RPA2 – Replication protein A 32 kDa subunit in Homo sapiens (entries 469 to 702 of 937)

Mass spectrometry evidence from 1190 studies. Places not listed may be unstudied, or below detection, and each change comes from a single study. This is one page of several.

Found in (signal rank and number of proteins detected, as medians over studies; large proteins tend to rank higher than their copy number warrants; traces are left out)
- bone marrow	no. 1700 of 3800 (2 studies, 540 to 2900)
- stem cell-derived cardiomyocyte aggregates	no. 1700 of 4000 (1 study)
- mammary xenograft tumor (Homo sapiens with Mus musculus)	no. 2500 of 8100 (1 study)
- jejunal enteroids	no. 2300 of 6700 (1 study)
- brainstem	no. 1800 of 4000 (1 study)
- glioblastoma stem cells	no. 1600 of 3400 (1 study)
- skin organoid epidermis	no. 2300 of 7100 (1 study)
- LNCaP AI cells	no. 2300 of 6700 (1 study)
- UPMM3 cells	no. 1600 of 3200 (1 study)
- embryoid bodies	no. 2400 of 7200 (1 study)
- lung tumor	no. 1900 of 4700 (5 studies, 1500 to 2100)
- KMS-34 cells	no. 1900 of 4700 (1 study)
- C-28/I2 cells	no. 1700 of 3800 (1 study)
- GAMG cells	no. 2300 of 7000 (2 studies, 1700 to 3000)
- right ventricle myocardium	no. 1400 of 2600 (1 study)
- skin	no. 1600 of 3400 (9 studies, middle half 1100 to 1800)
- OV231 cells	no. 2400 of 7200 (1 study)
- tumor	no. 2200 of 6200 (1 study)
- LM2 cells	no. 2400 of 7400 (1 study)
- NIH:OVCAR-3 cells	no. 2000 of 4900 (1 study)
- UMRC-2 cells	no. 1400 of 2400 (1 study)
- SK-N-BE(2) cells	no. 2300 of 6600 (2 studies, 1300 to 3200)
- liver metastasis	no. 2400 of 7000 (1 study)
- monocyte-derived mature dendritic cells (Homo sapiens with Human alphaherpesvirus 2)	no. 1800 of 3900 (1 study)
- tear fluid	no. 1600 of 3200 (2 studies, 1400 to 1800)
- astrocytes (Homo sapiens with Severe acute respiratory syndrome coronavirus 2)	no. 2100 of 5600 (1 study)
- pancreas	no. 2200 of 6300 (2 studies, 1800 to 2700)
- pelvis bone marrow	no. 2100 of 5500 (1 study)
- breast tumor	no. 1900 of 4400 (6 studies, 1400 to 3200)
- mature monocyte-derived dendritic cells (Homo sapiens with human herpesvirus 2)	no. 1800 of 3800 (1 study)
- adrenal gland	no. 2100 of 5600 (2 studies, 1500 to 2800)
- monocyte-derived dendritic cells	no. 1300 of 2100 (1 study)
- colorectal tumor	no. 1700 of 3600 (4 studies, 1400 to 2000)
- endothelial cells	no. 1900 of 4300 (1 study)
- A549 cells (Homo sapiens with Severe acute respiratory syndrome coronavirus 2)	no. 1800 of 4100 (4 studies, 1600 to 2800)
- HSC-6 cells	no. 1600 of 3200 (1 study)
- osteoblasts	no. 2400 of 7100 (1 study)
- Huh7 cells (Homo sapiens with MERS coronavirus)	no. 2400 of 6900 (1 study)
- Hs 578T cells	no. 2200 of 5600 (2 studies, 1500 to 2900)
- fibroblasts	no. 2200 of 6000 (4 studies, 1700 to 4900)
- PNT1A cells	no. 2100 of 5300 (1 study)
- right atrium	no. 2100 of 5200 (2 studies, 1900 to 2300)
- organotypic epidermis	no. 2400 of 6700 (1 study)
- patient-derived tumoroids	no. 2400 of 6600 (1 study)
- OMM2.3 cells	no. 1700 of 3300 (1 study)
- esophagus	no. 2200 of 5800 (3 studies, 1700 to 3400)
- urothelial tumor cells	no. 1800 of 3700 (1 study)
- SNU-423 cells	no. 2400 of 6600 (1 study)
- ovarian carcinoma	no. 1900 of 4400 (1 study)
- SW1463 cells	no. 2700 of 8600 (1 study)
- cerebral cortex	no. 2200 of 5600 (3 studies, 2000 to 2700)
- KYSE-270 cells	no. 2700 of 8300 (1 study)
- iPSC-derived endothelial cells	no. 2400 of 6700 (1 study)
- honeycomb cyst airway	no. 1800 of 3500 (1 study)
- ascending colon	no. 1400 of 2300 (1 study)
- bladder cancer cell lines	no. 2100 of 4900 (1 study)
- MDA-MB-468 cells	no. 2200 of 5600 (5 studies, 950 to 3500)
- MCF10A cells	no. 2300 of 6000 (8 studies, middle half 1500 to 2600)
- UM-UC-3 cells	no. 1900 of 4100 (2 studies, 1700 to 2100)
- Huh-7 Lunet cells	no. 1500 of 2700 (1 study)
- dermal fibroblasts	no. 2300 of 5700 (8 studies, middle half 2000 to 2500)
- colon goblet cells	no. 2500 of 6800 (1 study)
- Huh7 cells (Homo sapiens with SARS coronavirus)	no. 2400 of 6500 (1 study)
- TEX cells	no. 2500 of 6800 (1 study)
- KM12 cells	no. 2200 of 5500 (2 studies, 1800 to 2700)
- HSMM-C3 cells	no. 1900 of 4100 (1 study)
- SUIT-2 cells	no. 1400 of 2100 (1 study)
- fibroblasts (Homo sapiens with human cytomegalovirus)	no. 2500 of 6600 (1 study)
- circulating osteoprogenitor cells	no. 1600 of 2900 (1 study)
- granulosa cells	no. 1800 of 3400 (3 studies, 1700 to 2100)
- SiHa cells (Homo sapiens with Human papillomavirus type 16)	no. 1900 of 3900 (1 study)
- BxPC-3 cells	no. 1800 of 3400 (2 studies)
- iPSC-derived cardioids	no. 2100 of 4600 (1 study)
- cortical neurons	no. 1400 of 2200 (1 study)
- UPMM2 cells	no. 1700 of 3000 (1 study)
- NCI-H1568 cells	no. 2600 of 7200 (1 study)
- rectal cancer	no. 1900 of 4000 (1 study)
- differentiated neural progenitor cells	no. 2400 of 5900 (1 study)
- Burkitt lymphoma tumor	no. 2100 of 4900 (1 study)
- blood neutrophils	no. 1900 of 4000 (6 studies, 1200 to 2500)
- skull bone marrow	no. 2000 of 4300 (1 study)
- renal proximal tubular epithelial cells (Homo sapiens with BK polyomavirus)	no. 2700 of 7500 (1 study)
- urothelial tumoroids	no. 1900 of 3800 (1 study)
- GSC456 glioblastoma stem cells	no. 2600 of 7000 (1 study)
- synovial fibroblasts	no. 2400 of 6000 (1 study)
- OE19 cells	no. 1800 of 3200 (1 study)
- HFFF2 cells (Homo sapiens with Human betaherpesvirus 5)	no. 2600 of 6800 (1 study)
- neutrophils	no. 1700 of 3100 (4 studies, 1200 to 1900)
- TIG-3 cells	no. 2600 of 6700 (1 study)
- GP2d cells	no. 2500 of 6200 (1 study)
- soleus muscle	no. 1900 of 3600 (1 study)
- renal proximal tubular epithelial cells	no. 2700 of 7500 (1 study)
- placenta barrier model	no. 2700 of 7000 (1 study)
- cortical organoids	no. 2200 of 4900 (4 studies, 1200 to 2400)
- cholangiocytes	no. 2700 of 7500 (1 study)
- Caki-2 cells	no. 1800 of 3300 (1 study)
- myoblasts	no. 1800 of 3400 (1 study)
- LN-229 cells	no. 1700 of 2900 (1 study)
- H1792 cells	no. 1700 of 2900 (1 study)
- MKN cells	no. 1500 of 2200 (1 study)
- small airway	no. 1600 of 2600 (1 study)
- skeletal muscle	no. 1800 of 3000 (5 studies, 1500 to 3000)
- cardiac fibroblasts	no. 2000 of 3900 (1 study)
- SW1710 cells	no. 1600 of 2500 (1 study)
- infrarenal aorta	no. 1600 of 2300 (1 study)
- HCC1937 cells	no. 2100 of 4100 (1 study)
- cancer-associated fibroblasts	no. 2700 of 6700 (2 studies, 1900 to 3400)
- fibroblastic foci	no. 1700 of 2700 (1 study)
- bronchial epithelial cells (Homo sapiens with Severe acute respiratory syndrome coronavirus 2)	no. 2400 of 5400 (1 study)
- motor cortex	no. 1800 of 3000 (1 study)
- high-grade glioma	no. 2200 of 4600 (1 study)
- QH cells	no. 2000 of 3500 (1 study)
- bronchial epithelial cells	no. 2400 of 5500 (1 study)
- embryonic stem cells	no. 2800 of 7200 (5 studies, 710 to 3600)
- skin fibroblasts	no. 2200 of 4300 (8 studies, middle half 2000 to 2500)
- SK-N-SH cells (Homo sapiens with Severe acute respiratory syndrome coronavirus 2)	no. 2300 of 4600 (1 study)
- UPMD2 cells	no. 1900 of 3200 (1 study)
- left ventricle myocardium	no. 1700 of 2700 (1 study)
- substantia nigra	no. 2400 of 5200 (1 study)
- lung microvascular endothelial cells	no. 2300 of 4600 (1 study)
- iPSC-derived macrophages	no. 2400 of 5300 (3 studies, 1900 to 3200)
- HPAC cells	no. 2200 of 4300 (2 studies, 1300 to 3100)
- anus	no. 1700 of 2600 (1 study)
- skeletal muscle myotubes	no. 2000 of 3400 (2 studies, 1700 to 2200)
- Purkinje cells	no. 2000 of 3400 (1 study)
- trophectoderm stem cells	no. 1900 of 3000 (1 study)
- CuFi-5 cells	no. 2100 of 3700 (1 study)
- cardiac microtissue	no. 2000 of 3300 (1 study)
- macrophages	no. 2100 of 3600 (2 studies, 1800 to 2300)
- jejunal enterocytes	no. 2700 of 6200 (1 study)
- prefrontal cortex	no. 3200 of 8500 (1 study)
- cultured adipocytes	no. 2600 of 6000 (1 study)
- BT-20 cells	no. 2700 of 6000 (2 studies, 1800 to 3500)
- OE33 cells	no. 2300 of 4600 (2 studies, 2100 to 2500)
- liver sinusoidal endothelial cells	no. 2900 of 6800 (1 study)
- pancreatic stroma	no. 2500 of 5300 (1 study)
- bronchial epithelial cells (Homo sapiens with Severe acute respiratory syndrome-related coronavirus)	no. 2600 of 5400 (1 study)
- induced hepatocytes	no. 2700 of 5900 (1 study)
- ovarian clear cell carcinoma cells	no. 2700 of 6100 (1 study)
- cortical plate	no. 1800 of 2600 (1 study)
- JJN-3 cells	no. 3200 of 8400 (1 study)
- iPSC-derived neural cells	no. 3200 of 8300 (1 study)
- thoracic aorta	no. 2900 of 6800 (1 study)
- intestinal organoid monolayers (Homo sapiens with microbial community)	no. 2800 of 6300 (1 study)
- mesangial cells	no. 2900 of 6800 (1 study)
- aortic smooth muscle cells	no. 2600 of 5300 (1 study)
- HFF-1 cells (Homo sapiens with Human betaherpesvirus 5)	no. 2500 of 5100 (1 study)
- RC-K8 cells	no. 3200 of 7800 (1 study)
- HCCLM3 cells	no. 2700 of 5800 (1 study)
- white matter	no. 3000 of 6900 (1 study)
- glioblastoma primary cells	no. 2000 of 3200 (1 study)
- hepatic progenitor cells	no. 2100 of 3400 (1 study)
- iris	no. 1900 of 2800 (1 study)
- HFF-1 cells	no. 2700 of 5400 (3 studies, 1700 to 3200)
- A-498 cells	no. 2700 of 5300 (2 studies, 1900 to 3400)
- primary hepatocytes	no. 2700 of 5400 (2 studies, 2500 to 2900)
- left atrium	no. 2600 of 5300 (1 study)
- hepatocytes	no. 2300 of 4100 (5 studies, 1800 to 2900)
- PSN1 cells	no. 3400 of 8900 (1 study)
- dorsolateral prefrontal cortex	no. 1900 of 2800 (1 study)
- middle temporal gyrus	no. 2100 of 3200 (1 study)
- hippocampal graft (Homo sapiens with Mus musculus)	no. 3200 of 7600 (1 study)
- COR-L24 cells	no. 3400 of 8500 (1 study)
- colon	no. 2500 of 4600 (4 studies, 2300 to 2800)
- Tig120 fibroblasts	no. 2200 of 3500 (1 study)
- Mast97 cells	no. 3500 of 8700 (1 study)
- left ventricle	no. 2600 of 5000 (5 studies, 2500 to 3900)
- MRC-5 cells	no. 2200 of 3500 (1 study)
- myoblasts (Homo sapiens with Zika virus)	no. 2100 of 3300 (1 study)
- brain	no. 2600 of 4900 (4 studies, 1900 to 2900)
- SU.86.86 cells	no. 3300 of 7900 (1 study)
- exocrine pancreas parenchyma	no. 2900 of 5900 (1 study)
- synovial membrane	no. 3100 of 7000 (1 study)
- HFFF-TERT fibroblasts (Homo sapiens with Human betaherpesvirus 5)	no. 3200 of 7000 (2 studies, 2300 to 4000)
- C3A cells	no. 2200 of 3400 (1 study)
- Hep3B2.1-7 cells	no. 3100 of 6600 (1 study)
- liver	no. 2600 of 4900 (12 studies, middle half 2400 to 2900)
- mitral valve	no. 2100 of 3000 (1 study)
- hippocampus	no. 2400 of 4100 (2 studies, 2300 to 2600)
- MAST109 cells	no. 3500 of 8700 (1 study)
- luminal progenitor cells	no. 2900 of 5800 (1 study)
- H4 neuroglioma cells	no. 2200 of 3500 (1 study)
- kidney cortex	no. 3000 of 6200 (1 study)
- A549 cells (Homo sapiens with Simian adenovirus Y25 with Severe acute respiratory syndrome coronavirus 2)	no. 3100 of 6400 (1 study)
- colon mucosa	no. 2500 of 4200 (3 studies, 1600 to 2600)
- temporal cortex	no. 2800 of 5300 (1 study)
- parietal cortex	no. 2300 of 3700 (1 study)
- cancer cell lines	no. 3200 of 6900 (2 studies, 2600 to 3800)
- MDA-MB-231-LM2 cells	no. 2900 of 5600 (1 study)
- urothelial cells (Homo sapiens with BK polyomavirus)	no. 3400 of 7500 (1 study)
- sensorimotor cortex	no. 2200 of 3200 (1 study)
- pheochromocytoma cells	no. 2300 of 3600 (1 study)
- exocrine pancreas	no. 3000 of 5800 (2 studies, 2700 to 3300)
- dentate gyrus	no. 2700 of 4900 (1 study)
- urothelial cells	no. 3400 of 7500 (1 study)
- KCNR cells	no. 3700 of 8700 (1 study)
- heart	no. 2600 of 4200 (1 study)
- foreskin fibroblasts	no. 2800 of 5100 (2 studies, 2000 to 3700)
- right atrial appendage	no. 2500 of 3900 (1 study)
- bone marrow mesenchymal stromal cells	no. 2800 of 4800 (2 studies, 2400 to 3200)
- craniopharyngioma	no. 2400 of 3600 (1 study)
- urinary bladder	no. 2700 of 4600 (1 study)
- HFFF-TERT fibroblasts (Homo sapiens with human cytomegalovirus)	no. 3100 of 5800 (1 study)
- myocardium	no. 3100 of 6000 (1 study)
- MEL202 R625G-DEG cells	no. 3600 of 7900 (1 study)
- AsPC-1 cells	no. 3000 of 5300 (2 studies, 1500 to 4500)
- femoral artery	no. 2500 of 3600 (1 study)
- pleura	no. 3100 of 5500 (1 study)
- kidney tubular epithelial cells	no. 4000 of 9200 (1 study)
- hepatic stellate cells	no. 3400 of 6400 (1 study)
- temporal artery	no. 2700 of 4200 (1 study)
- brain microvascular endothelial cells	no. 3000 of 4900 (5 studies, 2300 to 3400)
- MCF7 and T47D cells	no. 3700 of 7400 (1 study)
- nasal epithelium ALI culture (Homo sapiens with Severe acute respiratory syndrome coronavirus 2)	no. 2900 of 4300 (1 study)
- LS1034 cells	no. 3900 of 7900 (1 study)
- carotid atherosclerotic plaque	no. 2900 of 4400 (1 study)
- oral squamous cell carcinoma	no. 3000 of 4600 (1 study)
- nasal epithelium ALI culture	no. 2900 of 4300 (1 study)
- colorectal cancer organoids	no. 3600 of 6300 (2 studies, 3300 to 3900)
- stem cell-derived cerebral organoids	no. 3400 of 5600 (1 study)
- SNU-C5 cells (Homo sapiens with Escherichia coli)	no. 4300 of 9100 (1 study)
- 1BR3-hTERT cells	no. 4000 of 7400 (1 study)
- midbrain organoids	no. 3700 of 6300 (1 study)
- RCC4 cells	no. 3700 of 6300 (1 study)
- cultured breast cell line	no. 3900 of 6900 (1 study)
- D283 Med cells	no. 4600 of 9600 (1 study)
- choroid plexus organoids	no. 3700 of 6300 (1 study)
- SNU-C5 cells	no. 4200 of 8000 (1 study)
- SW1990 cells	no. 4000 of 7000 (1 study)
- NCI-H929 cells	no. 4400 of 8500 (1 study)
- PEO1 cells	no. 3800 of 6300 (1 study)
- CA1 region of hippocampus	no. 3700 of 5300 (1 study)
- N/TERT-1 keratinocytes	no. 4200 of 6900 (1 study)
- TT cells	no. 4600 of 8100 (1 study)